AIP (AH receptor-interacting protein), Gallus gallus

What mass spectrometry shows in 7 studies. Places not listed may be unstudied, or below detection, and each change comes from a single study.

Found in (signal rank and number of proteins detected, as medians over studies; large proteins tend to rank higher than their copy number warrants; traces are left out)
- DT40 cells — #1600 of 5100 (2 studies, 1500 to 1800)
- chondrogenic micromass culture — #2700 of 5900 (1 study)
- brain — #2700 of 6300 (1 study)
- bursa of Fabricius (Gallus gallus with Reticuloendotheliosis virus) — #2600 of 5600 (1 study)
- liver — #2600 of 5300 (1 study)
- midbrain — #2800 of 5800 (1 study)

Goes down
- chondrogenic micromass cultures from chicken embryonic limb bud chondroprogenitor cells | day 15 vs day 1 of chondrogenic culture | 5.3× (n=3)